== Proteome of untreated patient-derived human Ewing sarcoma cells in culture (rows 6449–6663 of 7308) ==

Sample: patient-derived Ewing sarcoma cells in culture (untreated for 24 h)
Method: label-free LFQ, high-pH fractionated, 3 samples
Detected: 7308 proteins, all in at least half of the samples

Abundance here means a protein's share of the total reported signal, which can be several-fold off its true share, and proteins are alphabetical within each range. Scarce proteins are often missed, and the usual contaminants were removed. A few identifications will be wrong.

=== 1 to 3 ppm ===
ABCB8; ABT1; ACBD7; ACSF2; AGAP3; AGFG2; ALG11; AMER2; AMFR; ANAPC10.
ARHGEF17; ARHGEF26; ARMCX5; ASRGL1; ATP5MF; ATPAF2; AXIN1; B3GNT9; BCL2L12; BCL9.
BCOR; BET1L; BIRC2; BORCS6; CADM4; CAMK1; CARMIL1; CCDC112; CCDC32; CCN3.
CCNL1; CENPP; CENPV; CFAP410; CHEK2; CHIC2; CLU; CMTM4; CNNM2; CNOT6L.
CORO1A; CSNK1E; CUX2; CYP4V2; D2HGDH; DDO; DENND10/DENND10P1; DENND4B; DEPDC5; DIAPH3.
DMAC2; DNAJC21; DNLZ; DNMBP; DOCK10; DPP8; DPY19L3; DYNC2LI1; EEF1AKMT4; EFEMP2.
ELOVL5; ELP6; ESCO1; EVI5L; EXT1; FAAP100; FAM76A; FASTKD3; FBXO17; FBXW2.
FCHSD2; FIGNL1; FOXP4; GALNT1; GBA2; GPRC5A; GPT2; H1-3; HGSNAT; HIGD1A/HIGD1C.
HIPK1; HMBOX1; HMGXB4; HPS5; ING5; INPP1; IQSEC2; IRF2; KAT5; KAT6A.
KIAA0319; KIAA1143; KIN; KLF16; KLHL26; KMT2B; LAMB3; LAMTOR4; LDAF1; LIN37.
LMO3; MAB21L3; MAFB; MAP2; MAP4K2; MAPK8; MAPKAPK5; MAST3; MASTL; MCOLN2.
MCUB; MDK; MDP1; ME1; MED13; MED18; MED7; MLX; MRM1; MRM3.
MRPS21; MRPS33; MTG2; MTSS2; MUC15; NAA38; NAIP; NEK1; NFAT5; NFYA.
NIBAN1; NLGN4Y/NLGN4X; NR2C2; NRBF2; ORC1; PDZD11; PHF1; PHKG2; PHLPP2; PIAS4.
PIGU; pk; PLCG2; PLOD2; POLR2F; POLR3D; POM121C; PPDPF; PSMG3; PTPRE.
R3HCC1; RAB27A; RABL2B/RABL2A; RBMS2; RECK; RELT; REPIN1; RGS18; RIPK2; RMI1.
RPAP2; RPP25L; RXRA/RXRG; SAMD11; SCLT1; SEC14L2; SECTM1; SELENOI; SELENOT; SEMA5B.
SENP6; SH3BP4; SIKE1; SIX5; SLC25A21; SLC35F2; SLC37A4; SNRPN; SNX11; SNX29.
SPOCK1; SRGAP1; SURF1; TANGO6; TATDN3; TCHP; TDG; TERF1; TM7SF2; TMEM115.
TMEM132A; TMEM54; TPSAB1/TPSB2; TRABD; TRIM11; TRUB2; TSC22D1; TTC33; UBA52; UBN1.
USP20; UTRN; VLDLR; WBP1L; WDR73; WWTR1; XPC; YPEL5; ZBTB21; ZBTB4.
ZBTB7A; ZNF385A; ZNF407; ZNF428; ZNF574.